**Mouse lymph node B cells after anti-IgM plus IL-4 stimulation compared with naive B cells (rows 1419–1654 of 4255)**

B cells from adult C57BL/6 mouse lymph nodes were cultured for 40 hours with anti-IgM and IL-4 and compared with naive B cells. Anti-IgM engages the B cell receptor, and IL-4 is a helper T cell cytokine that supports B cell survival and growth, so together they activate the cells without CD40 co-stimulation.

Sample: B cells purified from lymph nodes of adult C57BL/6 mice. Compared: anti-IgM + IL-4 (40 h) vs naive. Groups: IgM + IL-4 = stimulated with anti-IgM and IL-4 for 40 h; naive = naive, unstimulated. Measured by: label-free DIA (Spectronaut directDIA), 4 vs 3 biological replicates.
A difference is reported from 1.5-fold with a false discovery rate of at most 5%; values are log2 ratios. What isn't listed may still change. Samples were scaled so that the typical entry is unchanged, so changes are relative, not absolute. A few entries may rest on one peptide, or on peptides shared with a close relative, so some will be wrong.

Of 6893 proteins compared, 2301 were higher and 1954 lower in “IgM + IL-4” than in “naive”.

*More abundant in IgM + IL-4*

| symbol | accession | description | log2 fold change | q |
| --- | --- | --- | --- | --- |
| Mrpl57 | Q9CQF8 | Large ribosomal subunit protein mL63 | +1.9 | 6e-06 |
| Gde1 | Q9JL56 | Glycerophosphodiester phosphodiesterase 1 | +1.9 | 0.0001 |
| Marf1 | Q8BJ34 | Meiosis regulator and mRNA stability factor 1 | +1.9 | 0.0008 |
| Gtpbp10 | Q8K013 | GTP-binding protein 10 | +1.9 | 7e-05 |
| Ppp1r14b | Q62084 | Protein phosphatase 1 regulatory subunit 14B | +1.9 | 8e-06 |
| Zfp36l1 | P23950 | mRNA decay activator protein ZFP36L1 | +1.9 | 9e-05 |
| Gstcd | Q5RL51 | Glutathione S-transferase C-terminal domain-containing protein | +1.9 | 0.006 |
| Mrps6 | P58064 | Small ribosomal subunit protein bS6m | +1.9 | 2e-06 |
| Bola3 | Q8CEI1 | BolA-like protein 3 | +1.9 | 0.0001 |
| Ercc6 | F8VPZ5 | DNA excision repair protein ERCC-6 | +1.9 | 0.0003 |
| Serbp1 | Q9CY58 | SERPINE1 mRNA-binding protein 1 | +1.9 | 5e-07 |
| Rpl35 | Q6ZWV7 | Large ribosomal subunit protein uL29 | +1.9 | 2e-07 |
| Fmc1 | Q9CR13 | Protein FMC1 homolog | +1.9 | 0.0003 |
| Vps26b | Q8C0E2 | Vacuolar protein sorting-associated protein 26B | +1.9 | 0.003 |
| Epn2 | Q8CHU3 | Epsin-2 | +1.9 | 0.007 |
| Cdkal1 | Q91WE6 | Threonylcarbamoyladenosine tRNA methylthiotransferase | +1.9 | 2e-05 |
| Adss2 | P46664 | Adenylosuccinate synthetase isozyme 2 | +1.9 | 1e-07 |
| Rps6ka1 | P18653 | Ribosomal protein S6 kinase alpha-1 | +1.9 | 3e-06 |
| Marcksl1 | P28667 | MARCKS-related protein | +1.9 | 9e-07 |
| Sac3d1 | A6H687 | SAC3 domain-containing protein 1 | +1.9 | 0.003 |
| Nabp2 | Q8R2Y9 | SOSS complex subunit B1 | +1.8 | 0.003 |
| Hdlbp | Q8VDJ3 | Vigilin | +1.8 | 5e-08 |
| Traf1 | P39428 | TNF receptor-associated factor 1 | +1.8 | 3e-06 |
| Mtnap1 | Q6PIX9 | Mitochondrial nucleoid-associated protein 1 | +1.8 | 0.008 |
| Wdr26 | Q8C6G8 | WD repeat-containing protein 26 | +1.8 | 1e-07 |
| Hsd17b7 | O88736 | 3-keto-steroid reductase/17-beta-hydroxysteroid dehydrogenase 7 | +1.8 | 3e-05 |
| Nip7 | Q9CXK8 | 60S ribosome subunit biogenesis protein NIP7 homolog | +1.8 | 1e-06 |
| Lck | P06240 | Proto-oncogene tyrosine-protein kinase LCK | +1.8 | 5e-05 |
| Aacs | Q9D2R0 | Acetoacetyl-CoA synthetase | +1.8 | 4e-06 |
| Ivns1abp | Q920Q8 | Influenza virus NS1A-binding protein homolog | +1.8 | 4e-06 |
| Ccdc97 | Q9DBT3 | Coiled-coil domain-containing protein 97 | +1.8 | 0.0002 |
| Cdc27 | A2A6Q5 | Cell division cycle protein 27 homolog | +1.8 | 1e-06 |
| Caprin1 | Q60865 | Caprin-1 | +1.8 | 3e-07 |
| Aggf1 | Q7TN31 | Angiogenic factor with G patch and FHA domains 1 | +1.8 | 0.0002 |
| Smad3 | Q8BUN5 | Mothers against decapentaplegic homolog 3 | +1.8 | 0.02 |
| Nol11 | Q8BJW5 | Nucleolar protein 11 | +1.8 | 2e-05 |
| Pdcd11 | Q6NS46 | Protein RRP5 homolog | +1.8 | 5e-07 |
| Tyw1 | Q8BJM7 | S-adenosyl-L-methionine-dependent tRNA 4-demethylwyosine synthase TYW1 | +1.8 | 4e-06 |
| Rpl29 | P47915 | Large ribosomal subunit protein eL29 | +1.8 | 4e-06 |
| Secisbp2 | Q3U1C4 | Selenocysteine insertion sequence-binding protein 2 | +1.8 | 5e-05 |
| Phka2 | Q8BWJ3 | Phosphorylase b kinase regulatory subunit alpha, liver isoform | +1.8 | 0.001 |
| Map4k5 | Q8BPM2 | Mitogen-activated protein kinase kinase kinase kinase 5 | +1.8 | 2e-05 |
| Imp3 | Q921Y2 | U3 small nucleolar ribonucleoprotein protein IMP3 | +1.8 | 1e-05 |
| Dhx33 | Q80VY9 | ATP-dependent RNA helicase DHX33 | +1.8 | 8e-06 |
| Ccs | Q9WU84 | Copper chaperone for superoxide dismutase | +1.8 | 0.0001 |
| Gins2 | Q9D600 | DNA replication complex GINS protein PSF2 | +1.8 | 0.0002 |
| Atr | Q9JKK8 | Serine/threonine-protein kinase ATR | +1.8 | 0.005 |
| Nudcd2 | Q9CQ48 | NudC domain-containing protein 2 | +1.8 | 2e-06 |
| Slc25a17 | O70579 | Peroxisomal membrane protein PMP34 | +1.8 | 5e-05 |
| Entpd6 | Q3U0P5 | Ectonucleoside triphosphate diphosphohydrolase 6 | +1.8 | 0.003 |
| Trmt10a | Q8C1Z8 | tRNA methyltransferase 10 homolog A | +1.8 | 0.001 |
| Fundc2 | Q9D6K8 | FUN14 domain-containing protein 2 | +1.8 | 3e-06 |
| Ppfibp2 | O35711 | Liprin-beta-2 | +1.8 | 0.0007 |
| Clpx | Q9JHS4 | ATP-dependent clpX-like chaperone, mitochondrial | +1.8 | 2e-05 |
| Ipo5 | Q8BKC5 | Importin-5 | +1.8 | 2e-06 |
| Rb1 | P13405 | Retinoblastoma-associated protein | +1.8 | 1e-06 |
| Umps | P13439 | Uridine 5'-monophosphate synthase | +1.8 | 2e-07 |
| Msi1 | Q61474 | RNA-binding protein Musashi homolog 1 | +1.8 | 6e-05 |
| Ankrd46 | Q8BTZ5 | Ankyrin repeat domain-containing protein 46 | +1.8 | 0.0002 |
| Dgcr8 | Q9EQM6 | Microprocessor complex subunit DGCR8 | +1.8 | 8e-06 |
| Atf2 | P16951 | Cyclic AMP-dependent transcription factor ATF-2 | +1.8 | 4e-05 |
| Zdhhc5 | Q8VDZ4 | Palmitoyltransferase ZDHHC5 | +1.8 | 0.008 |
| Papolg | Q6PCL9 | Poly(A) polymerase gamma | +1.8 | 0.0008 |
| Cox16 | Q9CR63 | Cytochrome c oxidase assembly protein COX16 homolog, mitochondrial | +1.8 | 6e-05 |
| Prr14l | E9Q7C4 | E9Q7Proline rich 14-like | +1.8 | 0.0006 |
| Ogfod3 | Q9D136 | 2-oxoglutarate and iron-dependent oxygenase domain-containing protein 3 | +1.8 | 4e-05 |
| Foxn3 | Q499D0 | Forkhead box protein N3 | +1.8 | 0.0005 |
| Psmg2 | Q9EST4 | Proteasome assembly chaperone 2 | +1.8 | 1e-06 |
| Rpl26 | P61255 | Large ribosomal subunit protein uL24 | +1.8 | 4e-07 |
| Rps27 | Q6ZWU9 | Small ribosomal subunit protein eS27 | +1.8 | 6e-07 |
| Wbp4 | Q61048 | WW domain-binding protein 4 | +1.8 | 3e-05 |
| Hspa9 | P38647 | Stress-70 protein, mitochondrial | +1.8 | 1e-07 |
| Drosha | Q5HZJ0 | Ribonuclease 3 | +1.8 | 4e-05 |
| Utp3 | Q9JI13 | Something about silencing protein 10 | +1.8 | 0.0004 |
| Prmt3 | Q922H1 | Protein arginine N-methyltransferase 3 | +1.8 | 0.006 |
| Mettl2 | Q8BMK1 | tRNA N(3)-cytidine methyltransferase METTL2 | +1.8 | 0.0005 |
| Fastkd5 | Q7TMV3 | FAST kinase domain-containing protein 5, mitochondrial | +1.7 | 0.007 |
| Metap1 | Q8BP48 | Methionine aminopeptidase 1 | +1.7 | 5e-07 |
| Fbrs | Q8R089 | Probable fibrosin-1 | +1.7 | 0.02 |
| Rreb1 | Q3UH06 | Ras-responsive element-binding protein 1 | +1.7 | 3e-05 |
| Gipc1 | Q9Z0G0 | PDZ domain-containing protein GIPC1 | +1.7 | 6e-07 |
| Arpp19 | P56212 | cAMP-regulated phosphoprotein 19 | +1.7 | 2e-06 |
| Tnfaip3 | Q60769 | Tumor necrosis factor alpha-induced protein 3 | +1.7 | 0.0003 |
| Rad18 | Q9QXK2 | E3 ubiquitin-protein ligase RAD18 | +1.7 | 1e-05 |
| Alcam | Q61490 | CD166 antigen | +1.7 | 1e-05 |
| Lonp2 | Q9DBN5 | Lon protease homolog 2, peroxisomal | +1.7 | 6e-05 |
| Ktn1 | Q61595 | Kinectin | +1.7 | 6e-07 |
| Sdc4 | O35988 | Syndecan-4 | +1.7 | 0.0004 |
| Trpc4ap | Q9JLV2 | Short transient receptor potential channel 4-associated protein | +1.7 | 0.0009 |
| Thada | A8C756 | tRNA (32-2'-O)-methyltransferase regulator THADA | +1.7 | 5e-05 |
| Lrrc40 | Q9CRC8 | Leucine-rich repeat-containing protein 40 | +1.7 | 1e-05 |
| Tdrd3 | Q91W18 | Tudor domain-containing protein 3 | +1.7 | 0.0001 |
| Galnt7 | Q80VA0 | N-acetylgalactosaminyltransferase 7 | +1.7 | 0.01 |
| Atpaf2 | Q91YY4 | ATP synthase mitochondrial F1 complex assembly factor 2 | +1.7 | 1e-05 |
| Mrpl32 | Q9DCI9 | Large ribosomal subunit protein bL32m | +1.7 | 4e-06 |
| Fastkd2 | Q922E6 | FAST kinase domain-containing protein 2, mitochondrial | +1.7 | 5e-06 |
| Nfkbid | Q2TB02 | NF-kappa-B inhibitor delta | +1.7 | 8e-05 |
| Sqstm1 | Q64337 | Sequestosome-1 | +1.7 | 2e-06 |
| Eapp | Q5BU09 | E2F-associated phosphoprotein | +1.7 | 0.0007 |
| Atxn2 | O70305 | Ataxin-2 | +1.7 | 1e-05 |
| Atxn7l3 | A2AWT3 | Ataxin-7-like protein 3 | +1.7 | 0.03 |
| Znf106 | O88466 | Zinc finger protein 106 | +1.7 | 4e-06 |
| Bms1 | Q6PGF5 | Q6BMS1 homolog, ribosome assembly protein (Yeast) | +1.7 | 3e-07 |
| Wdr59 | Q8C0M0 | GATOR2 complex protein WDR59 | +1.7 | 4e-06 |
| Vat1 | Q62465 | Synaptic vesicle membrane protein VAT-1 homolog | +1.7 | 2e-06 |
| Igf2r | Q07113 | Cation-independent mannose-6-phosphate receptor | +1.7 | 6e-07 |
| Galk1 | Q9R0N0 | Galactokinase | +1.7 | 1e-05 |
| Nxn | P97346 | Nucleoredoxin | +1.7 | 2e-05 |
| Zrsr2 | Q62377 | U2 small nuclear ribonucleoprotein auxiliary factor 35 kDa subunit-related protein 2 | +1.7 | 0.0006 |
| Rint1 | Q8BZ36 | RAD50-interacting protein 1 | +1.7 | 1e-05 |
| Arid5b | Q8BM75 | AT-rich interactive domain-containing protein 5B | +1.7 | 4e-05 |
| Ndufaf2 | Q59J78 | NADH dehydrogenase [ubiquinone] 1 alpha subcomplex assembly factor 2 | +1.7 | 3e-06 |
| Mapre2 | Q8R001 | Microtubule-associated protein RP/EB family member 2 | +1.7 | 0.0001 |
| Mrpl45 | Q9D0Q7 | Large ribosomal subunit protein mL45 | +1.7 | 8e-05 |
| Lin7c | O88952 | Protein lin-7 homolog C | +1.7 | 9e-07 |
| Yrdc | Q3U5F4 | Threonylcarbamoyl-AMP synthase | +1.7 | 4e-06 |
| Imp4 | Q8VHZ7 | U3 small nucleolar ribonucleoprotein protein IMP4 | +1.7 | 7e-07 |
| Ncoa7 | Q6DFV7 | Nuclear receptor coactivator 7 | +1.7 | 2e-05 |

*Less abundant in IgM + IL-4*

| gene | accession | name | log2 fold change | q |
| --- | --- | --- | --- | --- |
| Ago1 | Q8CJG1 | Protein argonaute-1 | -1.9 | 1e-07 |
| Rfx5 | Q9JL61 | DNA-binding protein Rfx5 | -1.9 | 4e-07 |
| Hbb-b1 | P02088 | Hemoglobin subunit beta-1 | -1.9 | 9e-05 |
| Coro7 | Q9D2V7 | Coronin-7 | -1.9 | 7e-08 |
| Srbd1 | Q497V5 | S1 RNA-binding domain-containing protein 1 | -1.9 | 6e-07 |
| Rab5b | P61021 | Ras-related protein Rab-5B | -1.9 | 3e-06 |
| Ndufa1 | O35683 | NADH dehydrogenase [ubiquinone] 1 alpha subcomplex subunit 1 | -1.9 | 2e-05 |
| Pdcd4 | Q61823 | Programmed cell death protein 4 | -1.9 | 3e-06 |
| Evi2b | Q8VD58 | Protein EVI2B | -1.9 | 2e-06 |
| Vasp | P70460 | Vasodilator-stimulated phosphoprotein | -1.9 | 4e-07 |
| Rgs19 | Q9CX84 | Regulator of G-protein signaling 19 | -1.9 | 4e-06 |
| Lbr | Q3U9G9 | Delta(14)-sterol reductase LBR | -1.8 | 6e-08 |
| Engase | Q8BX80 | Cytosolic endo-beta-N-acetylglucosaminidase | -1.8 | 1e-05 |
| Idh1 | O88844 | Isocitrate dehydrogenase [NADP] cytoplasmic | -1.8 | 6e-07 |
| Arap1 | Q4LDD4 | Arf-GAP with Rho-GAP domain, ANK repeat and PH domain-containing protein 1 | -1.8 | 4e-07 |
| Pip4k2b | Q80XI4 | Phosphatidylinositol 5-phosphate 4-kinase type-2 beta | -1.8 | 2e-06 |
| Prkaa1 | Q5EG47 | 5'-AMP-activated protein kinase catalytic subunit alpha-1 | -1.8 | 4e-06 |
| Cnn2 | Q08093 | Calponin-2 | -1.8 | 2e-07 |
| Eef2k | O08796 | Eukaryotic elongation factor 2 kinase | -1.8 | 0.006 |
| Gimap8 | Q75N62 | GTPase IMAP family member 8 | -1.8 | 8e-08 |
| Ighv3-6 | P18531 | Ig heavy chain V region 3-6 | -1.8 | 4e-05 |
| Igkv9-120 | P01639 | Immunoglobulin kappa chain variable 9-120 | -1.8 | 0.0002 |
| Tmx4 | Q8C0L0 | Thioredoxin-related transmembrane protein 4 | -1.8 | 0.0004 |
| Rcn2 | Q8BP92 | Reticulocalbin-2 | -1.8 | 6e-07 |
| Nudt18 | Q3U2V3 | 8-oxo-dGDP phosphatase NUDT18 | -1.8 | 0.02 |
| Cyria | Q8BHZ0 | CYFIP-related Rac1 interactor A | -1.8 | 2e-06 |
| Lmbrd1 | Q8K0B2 | Lysosomal cobalamin transport escort protein LMBD1 | -1.8 | 0.001 |
| Traf5 | P70191 | TNF receptor-associated factor 5 | -1.8 | 8e-06 |
| Cdipt | Q8VDP6 | CDP-diacylglycerol--inositol 3-phosphatidyltransferase | -1.8 | 5e-07 |
| Suox | Q8R086 | Sulfite oxidase, mitochondrial | -1.8 | 3e-05 |
| Mon1a | Q6PDG8 | Vacuolar fusion protein MON1 homolog A | -1.8 | 0.0004 |
| Ebag9 | Q9D0V7 | Receptor-binding cancer antigen expressed on SiSo cells | -1.8 | 0.0005 |
| Hvcn1 | Q3U2S8 | Voltage-gated hydrogen channel 1 | -1.8 | 4e-07 |
| Sting1 | Q3TBT3 | Stimulator of interferon genes protein | -1.8 | 2e-07 |
| Zc3h3 | Q8CHP0 | Zinc finger CCCH domain-containing protein 3 | -1.8 | 5e-05 |
| Eml1 | Q05BC3 | Echinoderm microtubule-associated protein-like 1 | -1.8 | 0.0003 |
| Lrsam1 | Q80ZI6 | E3 ubiquitin-protein ligase LRSAM1 | -1.8 | 0.04 |
| Cep78 | Q6IRU7 | Centrosomal protein of 78 kDa | -1.8 | 0.001 |
| Dock8 | Q8C147 | Dedicator of cytokinesis protein 8 | -1.8 | 6e-08 |
| Rbm48 | Q8K2X2 | RNA-binding protein 48 | -1.8 | 0.02 |
| Smarca2 | Q6DIC0 | SWI/SNF-related matrix-associated actin-dependent regulator of chromatin subfamily A member 2 | -1.8 | 1e-07 |
| Slc12a6 | Q924N4 | Solute carrier family 12 member 6 | -1.8 | 2e-06 |
| Crat | P47934 | Carnitine O-acetyltransferase | -1.8 | 2e-05 |
| Npc1 | O35604 | NPC intracellular cholesterol transporter 1 | -1.8 | 3e-06 |
| Col1a1 | P11087 | Collagen alpha-1(I) chain | -1.8 | 0.005 |
| Napg | Q9CWZ7 | Gamma-soluble NSF attachment protein | -1.8 | 4e-06 |
| Cyrib | Q921M7 | CYFIP-related Rac1 interactor B | -1.8 | 1e-06 |
| Des | P31001 | Desmin | -1.8 | 0.004 |
| Klf2 | Q60843 | Krueppel-like factor 2 | -1.8 | 0.0007 |
| Cyfip1 | Q7TMB8 | Cytoplasmic FMR1-interacting protein 1 | -1.8 | 0.008 |
| Mcl1 | P97287 | Induced myeloid leukemia cell differentiation protein Mcl-1 homolog | -1.8 | 4e-05 |
| Ttpal | Q9D3D0 | Alpha-tocopherol transfer protein-like | -1.8 | 8e-07 |
| Pax5 | Q02650 | Paired box protein Pax-5 | -1.8 | 8e-07 |
| Top2b | Q64511 | DNA topoisomerase 2-beta | -1.8 | 6e-08 |
| Cbr1 | P48758 | Carbonyl reductase [NADPH] 1 | -1.8 | 8e-07 |
| Gxylt1 | Q3UHH8 | Glucoside xylosyltransferase 1 | -1.8 | 0.0002 |
| Arhgap9 | Q8QZW8 | Q8Rho GTPase activating protein 9 | -1.8 | 0.001 |
| Coro1a | O89053 | Coronin-1A | -1.8 | 6e-07 |
| Pold4 | Q9CWP8 | DNA polymerase delta subunit 4 | -1.8 | 3e-05 |
| Tmem163 | Q8C996 | Transmembrane protein 163 | -1.8 | 0.003 |
| Nfya | P23708 | Nuclear transcription factor Y subunit alpha | -1.8 | 4e-06 |
| Cnrip1 | Q5M8N0 | CB1 cannabinoid receptor-interacting protein 1 | -1.8 | 1e-05 |
| Rwdd2b | Q99M03 | RWD domain-containing protein 2B | -1.8 | 0.03 |
| Slc25a11 | Q9CR62 | Mitochondrial 2-oxoglutarate/malate carrier protein | -1.8 | 5e-07 |
| Cnn3 | Q9DAW9 | Calponin-3 | -1.8 | 2e-07 |
| Ndst1 | Q3UHN9 | Bifunctional heparan sulfate N-deacetylase/N-sulfotransferase 1 | -1.8 | 0.05 |
| Lsp1 | P19973 | Lymphocyte-specific protein 1 | -1.8 | 2e-07 |
| Gatd3 | Q9D172 | Glutamine amidotransferase-like class 1 domain-containing protein 3, mitochondrial | -1.8 | 2e-07 |
| Tktl2 | Q9D4D4 | Transketolase-like protein 2 | -1.8 | 7e-05 |
| Polg2 | Q9QZM2 | DNA polymerase subunit gamma-2 | -1.8 | 0.005 |
| Nr2c2 | P49117 | Nuclear receptor subfamily 2 group C member 2 | -1.8 | 3e-05 |
| Map4k2 | Q61161 | Mitogen-activated protein kinase kinase kinase kinase 2 | -1.7 | 4e-06 |
| Slc15a4 | Q91W98 | Solute carrier family 15 member 4 | -1.7 | 3e-06 |
| Add3 | Q9QYB5 | Gamma-adducin | -1.7 | 2e-07 |
| Hnrnph2 | P70333 | Heterogeneous nuclear ribonucleoprotein H2 | -1.7 | 1e-06 |
| Sh3bgrl3 | Q91VW3 | SH3 domain-binding glutamic acid-rich-like protein 3 | -1.7 | 8e-06 |
| Prorsd1 | Q9D820 | Prolyl-tRNA synthetase associated domain-containing protein 1 | -1.7 | 2e-06 |
| Ptgr3 | Q8BGC4 | Prostaglandin reductase-3 | -1.7 | 1e-06 |
| Sdf2 | Q9DCT5 | Stromal cell-derived factor 2 | -1.7 | 8e-05 |
| Tma7 | Q8K003 | Translation machinery-associated protein 7 | -1.7 | 0.005 |
| Glyctk | Q8QZY2 | Glycerate kinase | -1.7 | 9e-06 |
| Slc25a12 | Q8BH59 | Electrogenic aspartate/glutamate antiporter SLC25A12, mitochondrial | -1.7 | 5e-08 |
| Chkb | O55229 | Choline/ethanolamine kinase | -1.7 | 4e-05 |
| Bpnt1 | Q9Z0S1 | 3'(2'),5'-bisphosphate nucleotidase 1 | -1.7 | 4e-07 |
| Nedd4l | Q8CFI0 | E3 ubiquitin-protein ligase NEDD4-like | -1.7 | 3e-05 |
| Phospho2 | Q9D9M5 | Pyridoxal phosphate phosphatase PHOSPHO2 | -1.7 | 3e-05 |
| Hemgn | Q9ERZ0 | Hemogen | -1.7 | 0.009 |
| Sipa1 | P46062 | Signal-induced proliferation-associated protein 1 | -1.7 | 2e-07 |
| Glyr1 | Q922P9 | Cytokine-like nuclear factor N-PAC | -1.7 | 8e-08 |
| Rnaseh1 | O70338 | Ribonuclease H1 | -1.7 | 0.04 |
| Lrch1 | P62046 | Leucine-rich repeat and calponin homology domain-containing protein 1 | -1.7 | 6e-07 |
| Ahnak | E9Q616 | E9AHNAK nucleoprotein (desmoyokin) | -1.7 | 6e-06 |
| Rdh14 | Q9ERI6 | Retinol dehydrogenase 14 | -1.7 | 2e-06 |
| Nme3 | Q9WV85 | Nucleoside diphosphate kinase 3 | -1.7 | 2e-06 |
| Themis2 | Q91YX0 | Protein THEMIS2 | -1.7 | 3e-05 |
| Sp4 | Q62445 | Transcription factor Sp4 | -1.7 | 0.03 |
| Ifrd1 | P19182 | Interferon-related developmental regulator 1 | -1.7 | 0.0002 |
| Ap5z1 | Q3U829 | AP-5 complex subunit zeta-1 | -1.7 | 0.0003 |
| Tmx3 | Q8BXZ1 | Protein disulfide-isomerase TMX3 | -1.7 | 5e-07 |
| Agpat1 | O35083 | 1-acyl-sn-glycerol-3-phosphate acyltransferase alpha | -1.7 | 4e-06 |
| Gimap5 | Q8BWF2 | GTPase IMAP family member 5 | -1.7 | 3e-07 |
| Tf | Q921I1 | Serotransferrin | -1.7 | 0.0003 |
| Rps6kb2 | Q9Z1M4 | Ribosomal protein S6 kinase beta-2 | -1.7 | 3e-06 |
| Nr3c1 | P06537 | Glucocorticoid receptor | -1.7 | 4e-07 |
| Tbck | Q8BM85 | TBC domain-containing protein kinase-like protein | -1.7 | 3e-06 |
| Tubgcp6 | G5E8P0 | Gamma-tubulin complex component 6 | -1.7 | 0.0003 |
| Grk2 | Q99MK8 | Beta-adrenergic receptor kinase 1 | -1.7 | 3e-07 |
| P03976 | P03976 | Ig kappa chain V-II region 17S29.1 | -1.7 | 0.0002 |
| Hdac10 | Q6P3E7 | Polyamine deacetylase HDAC10 | -1.7 | 7e-06 |
| Atp1a4 | Q9WV27 | Sodium/potassium-transporting ATPase subunit alpha-4 | -1.7 | 0.01 |
| Cmpk1 | Q9DBP5 | UMP-CMP kinase | -1.7 | 2e-07 |
| Hmgcl | P38060 | Hydroxymethylglutaryl-CoA lyase, mitochondrial | -1.7 | 5e-06 |
| Fli1 | P26323 | Friend leukemia integration 1 transcription factor | -1.7 | 3e-06 |
| Usp3 | Q91W36 | Ubiquitin carboxyl-terminal hydrolase 3 | -1.7 | 1e-05 |
| Unc119 | Q9Z2R6 | Protein unc-119 homolog A | -1.7 | 2e-05 |
| Prkcb | P68404 | Protein kinase C beta type | -1.7 | 2e-06 |
| Runx1 | Q03347 | Runt-related transcription factor 1 | -1.7 | 5e-07 |
| Pacs1 | Q8K212 | Phosphofurin acidic cluster sorting protein 1 | -1.7 | 4e-07 |